Title: At3g03920 (Putative H/ACA ribonucleoprotein complex subunit 1-like protein 1), Arabidopsis thaliana [Q8VZT0]

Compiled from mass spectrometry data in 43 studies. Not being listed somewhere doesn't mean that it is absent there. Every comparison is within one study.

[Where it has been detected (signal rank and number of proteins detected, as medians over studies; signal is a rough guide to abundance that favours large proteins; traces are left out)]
- cell suspension culture	rank 1100 of 4800 (1 study)
- rosette	rank 1200 of 4600 (2 studies, 1200 to 1300)
- seed	rank 1700 of 7800 (1 study)
- root	rank 1500 of 5700 (6 studies, 500 to 2100)
- shoot	rank 1400 of 5200 (4 studies, 1000 to 2200)
- cultured cells	rank 1200 of 3500 (3 studies, 500 to 1300)
- seedling	rank 1700 of 4500 (14 studies, middle half 1400 to 2400)
- whole plant	rank 1900 of 4600 (5 studies, 600 to 1900)

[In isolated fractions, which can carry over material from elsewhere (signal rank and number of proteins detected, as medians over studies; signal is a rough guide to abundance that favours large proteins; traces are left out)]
- leaf nuclei, nuclear extract	rank 130 of 1600 (1 study)
- inflorescence, nuclei-enriched extract	rank 250 of 3200 (1 study)
- root, plasma membrane	rank 330 of 4800 (1 study)
- leaf, cell wall	rank 380 of 2300 (1 study)
- leaf, thylakoid membranes	rank 600 of 2000 (1 study)
- seed, monosomes	rank 1500 of 6300 (1 study)

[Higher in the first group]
- gun1-101 clpc1 double mutant (20 days) vs wild type (11 days) [seedlings of Arabidopsis thaliana Col-0]: 1.5x (n=3)
- 48 h phosphate resupply vs continued phosphate starvation [shoots of Arabidopsis thaliana seedlings]: 1.7x (n=4)

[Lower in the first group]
- Cvi-0 vs Col-0, imbibed seeds, monosomal fraction [seeds of Arabidopsis thaliana accession Cvi-0 vs seeds of Arabidopsis thaliana accession Col-0]: 4.1x (n=3)
- Cvi-0 vs Col-0, imbibed seeds, polysomal fraction [seeds of Arabidopsis thaliana accession Cvi-0 vs seeds of Arabidopsis thaliana accession Col-0]: 16x (n=3)
- heterozygous uS10c deletion vs wild type [3-day-old Arabidopsis thaliana seedlings]: 1.5x (n=3)
- bpg2 mutant with heterozygous uS10c deletion vs wild type [3-day-old Arabidopsis thaliana seedlings]: 1.6x (n=3)
- nitrogen starvation vs control with nitrogen [Arabidopsis thaliana Col-0 plants]: 3.2x (n=4)
- nitrogen starvation vs control with nitrogen, in atg5 knockout [Arabidopsis thaliana plants]: 6.2x (n=4)
- nitrogen starvation vs control with nitrogen, in atg7 knockout [Arabidopsis thaliana plants]: 5.5x (n=4)
- carbon starvation vs control with carbon, in atg8 nine-gene mutant [Arabidopsis thaliana plants]: 3.2x (n=4)
- nitrogen starvation vs control with nitrogen, in atg8 nine-gene mutant [Arabidopsis thaliana plants]: 7.1x (n=4)

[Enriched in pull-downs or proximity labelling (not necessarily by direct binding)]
- SPL-GFP anti-GFP pull-down vs input [anti-GFP pull-downs from nuclear extracts of induced inflorescences of Arabidopsis thaliana pSPL:SPL-GFP pAP1:AP1-GR ap1 cal plants at 9 days after induction vs nuclear extracts of induced inflorescences of Arabidopsis thaliana pSPL:SPL-GFP pAP1:AP1-GR ap1 cal plants at 9 days after induction]: 130x (n=4)
- VRN1-FLAG line #37 IP vs IP in wild type without the transgene [anti-FLAG immunoprecipitates from crosslinked nuclei of Arabidopsis thaliana seedlings]: 3.2x (n=2)
- ACINUS-TurboID vs TurboID-YFP control [streptavidin pull-downs from 10-day-old Arabidopsis thaliana seedlings]: 19x (n=3)
- SR45-TurboID vs TurboID-YFP control [streptavidin pull-downs from 10-day-old Arabidopsis thaliana seedlings]: 10x (n=3)
- RSB-TurboID pull-down vs YFP-TurboID control [streptavidin pull-downs from biotin-treated Arabidopsis thaliana seedlings expressing TurboID fusions]: 12x (n=3)
- TurboID-ROP6 pull-down vs TurboID-YFP alone, both IAA-treated [streptavidin pull-downs from 7-day-old Arabidopsis thaliana seedlings expressing TurboID-Venus-ROP6 vs streptavidin pull-downs from 7-day-old Arabidopsis thaliana seedlings expressing TurboID-YFP]: 6.4x (n=3)